**GPX2 (Glutathione peroxidase 2), Homo sapiens**

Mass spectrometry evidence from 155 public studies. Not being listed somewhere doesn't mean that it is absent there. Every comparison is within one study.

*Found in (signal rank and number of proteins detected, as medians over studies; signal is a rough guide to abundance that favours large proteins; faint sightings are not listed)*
* colon goblet cells	#500 of 6800 (1 study)
* transplanted colon organoids	#410 of 4700 (1 study)
* colorectal adenoma	#480 of 5200 (2 studies, 430 to 530)
* urothelial tumoroids	#440 of 3800 (1 study)
* colorectal cancer organoids	#500 of 4600 (4 studies, 380 to 1400)
* urothelial tumor cells	#460 of 3700 (1 study)
* jejunal enteroids	#620 of 6700 (1 study)
* liver metastasis	#660 of 7000 (1 study)
* gastric tumor tissue	#350 of 1500 (1 study)
* OE19 cells	#540 of 3200 (1 study)
* colon organoids	#580 of 3300 (3 studies, 390 to 680)
* urinary bladder	#690 of 4600 (1 study)
* rectal cancer	#660 of 4000 (1 study)
* exocrine pancreas parenchyma	#810 of 5900 (1 study)
* enteroids	#890 of 6300 (1 study)
* intestine	#680 of 2600 (1 study)
* pancreatic tumor epithelium	#760 of 3200 (1 study)
* colorectal tumor	#880 of 4000 (5 studies, 520 to 1800)
* bile duct	#420 of 880 (1 study)
* colon	#930 of 4300 (6 studies, 690 to 1800)
* intestinal epithelial cell monolayers	#1100 of 5500 (1 study)
* skin organoid epidermis	#1300 of 7100 (1 study)
* esophagus	#1200 of 5800 (3 studies, 1000 to 1600)
* hepatocyte spheroids	#970 of 3200 (1 study)
* SW1463 cells	#1800 of 8600 (1 study)
* HT-29 cells	#1800 of 8000 (4 studies, 660 to 2500)
* KM12 cells	#1700 of 6700 (1 study)
* colon mucosa	#1200 of 3700 (4 studies, 760 to 1700)
* induced hepatocytes	#1600 of 5900 (1 study)
* ileum	#1200 of 3500 (1 study)
* intestinal organoid monolayers (Homo sapiens with microbial community)	#1700 of 6300 (1 study)
* pancreatic tumor	#1500 of 5100 (4 studies, 1200 to 2500)
* primary hepatocytes	#1600 of 5400 (2 studies, 1400 to 1700)
* choroid plexus organoids	#1800 of 6300 (1 study)
* LS180 cells	#2400 of 11000 (1 study)
* pancreatic stroma	#1700 of 5300 (1 study)
* jejunal mucosa	#1900 of 6400 (1 study)
* bronchoalveolar lavage fluid	#1000 of 1800 (1 study)
* liver	#1700 of 4900 (15 studies, middle half 1400 to 2300)
* bile	#1100 of 2000 (2 studies, 840 to 1400)
* liver spheroids	#1900 of 5900 (1 study)
* patient-derived tumoroids	#2100 of 6600 (1 study)
* keratinocytes	#2000 of 4600 (2 studies, 1800 to 2100)
* trophectoderm-like cells	#2700 of 8600 (1 study)
* Calu-3 cells (Homo sapiens with Severe acute respiratory syndrome coronavirus 2)	#2200 of 5800 (2 studies, 1500 to 3000)
* NUGC cells	#1400 of 2200 (1 study)
* naive pluripotent stem cells	#2000 of 4300 (1 study)
* A549 cells (Homo sapiens with Simian adenovirus Y25 with Severe acute respiratory syndrome coronavirus 2)	#2400 of 6400 (1 study)
* HaCaT cells (Homo sapiens with Human alphaherpesvirus 1)	#2600 of 6600 (1 study)
* HepG2 cells	#2600 of 6700 (16 studies, middle half 2000 to 3700)
* metastatic pancreatic ductal adenocarcinoma tumor	#2700 of 7000 (1 study)
* hepatocytes	#2300 of 4500 (5 studies, 1500 to 2800)
* H441 cells	#2900 of 7600 (1 study)
* gastric cancer cell lines	#2900 of 7500 (1 study)
* lung adenocarcinoma cells	#3000 of 7100 (2 studies, 2800 to 3100)
* A549 cells	#3000 of 7400 (13 studies, middle half 2400 to 4400)
* A549 cells (Homo sapiens with Influenza A virus)	#3000 of 7100 (4 studies, 1500 to 4800)
* tear fluid	#2000 of 3100 (2 studies, 1900 to 2000)
* HaCaT cells	#2600 of 5300 (6 studies, 970 to 4300)
* organotypic epidermis	#2900 of 6700 (1 study)
* SW620 cells	#3200 of 7200 (2 studies, 2900 to 3400)
* A549 cells (Homo sapiens with Severe acute respiratory syndrome coronavirus 2)	#3100 of 6000 (2 studies, 2500 to 3600)
* nasal epithelium ALI culture (Homo sapiens with Severe acute respiratory syndrome coronavirus 2)	#2600 of 4300 (1 study)
* nasal epithelium ALI culture	#2700 of 4300 (1 study)
* HepAD38 cells	#2800 of 4400 (1 study)
* VL-17A cells	#3400 of 6100 (1 study)
* jejunal enterocytes	#3500 of 6200 (1 study)
* A549 cells (Homo sapiens with Influenza B virus)	#3300 of 5300 (1 study)
* LS1034 cells	#4100 of 7900 (1 study)
* KM12C cells	#3900 of 6800 (1 study)
* A549-hACE2 cells (Homo sapiens with Severe acute respiratory syndrome coronavirus 2)	#3900 of 6700 (1 study)
* A549-hACE2 cells	#4000 of 6700 (1 study)
* lung	#4900 of 9800 (2 studies, 3300 to 6600)
* GP2d cells	#4100 of 6700 (1 study)
* TT cells	#4500 of 8100 (1 study)
* KM12L4a cells	#3800 of 5600 (1 study)
* KM12SM cells	#4200 of 6700 (1 study)
* head and neck squamous cell carcinoma tumor	#5000 of 9200 (1 study)
* skin tumor	#4200 of 6500 (1 study)
* NCI-H660 cells	#5200 of 9500 (1 study)
* urothelial cells	#4700 of 7500 (1 study)
* urothelial cells (Homo sapiens with BK polyomavirus)	#4800 of 7500 (1 study)
* Huh7 cells	#5800 of 11000 (1 study)
* 1321N1 cells	#5800 of 11000 (1 study)

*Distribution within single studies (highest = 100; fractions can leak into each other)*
* stomach cancer cell lines 100, esophagus cancer cell lines 79, large intestine cancer cell lines 67, pancreas cancer cell lines 29, down to breast cancer cell lines 10
* hepatocytes 100
* HT-29 cells 100, induced pluripotent stem cells 4, RKO cells 3
* HepG2 cells 100, HuH-1 cells 72, HuH-6 cells 32, PLC/PRF/5 cells 21
* HepG2 cells 100, GAMG cells 5, Jurkat cells 4, U2OS cells 3, down to HEK293 cells 1
* HepG2 cells 100, HuH-1 cells 72, Huh-6 cells 32, PLC/PRF/5 cells 21
* gastric tumor tissue 100

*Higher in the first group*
* human A549 lung adenocarcinoma cells | bleomycin (60 ug/mL, 72 h) vs DMSO control | 1.9× (n=5)
* human A549 cells | influenza A virus infection (18 h) vs mock | 1.6× (n=3)
* human A549 lung carcinoma cells | cisplatin vs dimethylformamide vehicle | 1.6× (n=5)
* human A549-ACE2 cells | DZNep vs vehicle, mock-infected | quantified only in mock DZNep (n=4)
* human A549-ACE2 cells | DZNep vs vehicle, SARS-CoV infected | quantified only in SARS-CoV DZNep (n=4)
* human H157 lung cancer cells | AANL-SeNPs vs untreated | 2× (n=2)
* hepatic progenitor cells (day 9 of differentiation) derived from human embryonic stem cells | HNF4A DNA-binding domain deletion vs wild type, at day 9 | quantified only in Day 9 DBD mutant (n=4)
* hepatic progenitor cells (day 9 of differentiation) derived from human embryonic stem cells | HNF4A SUMO consensus motif mutant (K365R, D367A) vs wild type, at day 9 | quantified only in Day 9 SUMO mutant (n=4)
* immature hepatocytes (day 16 of differentiation) derived from human embryonic stem cells | HNF4A DNA-binding domain deletion vs wild type, at day 16 | 13× (n=4)
* human HT-29 colorectal adenocarcinoma cells | 25 µM mitragynine (24 h) vs DMSO vehicle | 1.5× (n=5)
* induced hepatocytes differentiated from human iPSCs in culture vs human induced pluripotent stem cells | induced hepatocytes vs iPSCs, both control | quantified only in iHep control (n=5)
* human jejunal enteroids derived from adult stem cells | basal-out suspension culture vs Matrigel culture, both in differentiation medium for 6 days | 1.7× (n=4)
* pancreatic cells differentiated in vitro from human embryonic stem cell line HUES8 | day 59 duct-like organoids vs day 13 pancreatic progenitors | 16× (n=3)
* laser-microdissected cells from formalin-fixed prostate tissue of a patient with signet ring cell carcinoma | signet ring carcinoma cells vs non-cancerous epithelial cells | 3.4× (n=3)
* human SW1222 colorectal cancer cells | hypoxia vs normoxia, both at pH 7.4 | 1.7× (n=3)
* human SW1222 colorectal cancer cells | acidic pH 6.4 vs pH 7.4, both in hypoxia | 1.7× (n=3)
* human SW620 colorectal adenocarcinoma cells vs human SW480 colorectal adenocarcinoma cells | SW620 vs SW480 cells | 1.3× (n=3)
* human WaGa Merkel cell carcinoma cells | TA shRNA knockdown vs wild type (10 days) | 11× (n=3)

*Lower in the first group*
* colorectal carcinoma tissue vs colorectal adenoma tissue | colorectal cancer vs adenoma | 1.8× (n=30)
* human HepG2 cells | PRMT6 knockout vs wild type | 1.7× (n=3)
* human HepG2 cells | PRMT6 knockout vs none, both in JMJD5 knockout cells | 1.6× (n=3)
* liver tissue of hepatocellular carcinoma patients | hepatocellular carcinoma tumor vs matched adjacent non-tumor tissue | 3.1× (n=8)
* human naive pluripotent stem cells differentiated in 2D culture toward trophectoderm | 2% DMSO vs N2B27 medium without DMSO | 4.2×

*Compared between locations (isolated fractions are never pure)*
* conditioned medium of human DiFi colorectal cancer cells | exomeres vs extracellular vesicle pellet, 2D culture | 2.6× lower (n=3)
* conditioned medium of human DiFi colorectal cancer cells | supermeres vs extracellular vesicle pellet, 2D culture | 21× lower (n=3)
* conditioned medium of human DiFi colorectal cancer cells | exomeres vs extracellular vesicle pellet, 3D culture | 5.3× lower (n=3)
* conditioned medium of human DiFi colorectal cancer cells | supermeres vs extracellular vesicle pellet, 3D culture | 6.5× lower (n=3)
* laser-microdissected epithelial cells from human fallopian tube lesions and high-grade serous carcinoma | FOXJ1-positive vs FOXJ1-negative epithelium | 2.1× higher (n=25)
* Homo sapiens | tumor cell regions vs cancer-associated fibroblast regions | quantified only in Tumor cells (n=3)
* Homo sapiens | hepatic stellate cells vs hepatocytes | quantified only in Hepatocytes (n=3)
* Homo sapiens | HepG2 cells vs PH5CH hepatocytes | quantified only in HepG2 (n=3)
* Homo sapiens | HT-29 cells vs iPSCs | 22× higher (n=3)
* Homo sapiens | liver sinusoidal endothelial cells vs hepatocytes | quantified only in Hepatocytes (n=3)
* Homo sapiens | ductal organoids vs exocrine tissue | quantified only in Ductal organoids (n=2)